== Tim-3 (HAVCR2) interactome in primary mouse CD4+ T cells after 2 min of pervanadate ==

Expanded CD4+ effector T cells from mice expressing endogenously One-Strep-tagged Tim-3 were exposed to pervanadate for 120 seconds, lysed, and Tim-3 complexes were isolated on Strep-Tactin beads. Wild-type cells with untagged Tim-3, handled identically, serve as the background control. Pervanadate inhibits tyrosine phosphatases and thereby triggers widespread tyrosine phosphorylation, mimicking strong receptor signalling.

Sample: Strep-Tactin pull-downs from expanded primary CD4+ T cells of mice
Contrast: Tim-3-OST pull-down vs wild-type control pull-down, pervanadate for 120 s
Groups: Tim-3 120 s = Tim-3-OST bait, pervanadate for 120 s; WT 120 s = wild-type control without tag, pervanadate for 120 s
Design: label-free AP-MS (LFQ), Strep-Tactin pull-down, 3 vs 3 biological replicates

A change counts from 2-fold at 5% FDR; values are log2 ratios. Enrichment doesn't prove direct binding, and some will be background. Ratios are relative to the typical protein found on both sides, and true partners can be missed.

Of 897 proteins compared, 5 were enriched.

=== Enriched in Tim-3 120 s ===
{"gene": "Havcr2", "description": "Hepatitis A virus cellular receptor 2 homolog", "log2 fold change": "+8.8", "consistent replicates": "3/3", "q": 0.04}

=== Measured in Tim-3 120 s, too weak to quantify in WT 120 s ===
{"gene": "Cbl", "protein": "E3 ubiquitin-protein ligase CBL", "replicates detected": "3/3"}
{"gene": "Sigirr", "protein": "Single Ig IL-1-related receptor", "replicates detected": "3/3"}
{"gene": "Jak1", "protein": "Tyrosine-protein kinase JAK1", "replicates detected": "3/3"}
{"gene": "Ubash3a", "protein": "Ubiquitin-associated and SH3 domain-containing protein A", "replicates detected": "3/3"}

CBL and UBASH3A, two inhibitors of T-cell receptor signalling, co-purify with phosphorylated Tim-3, as do the kinase JAK1 and SIGIRR, a transmembrane receptor that dampens IL-1 and Toll-like receptor signalling.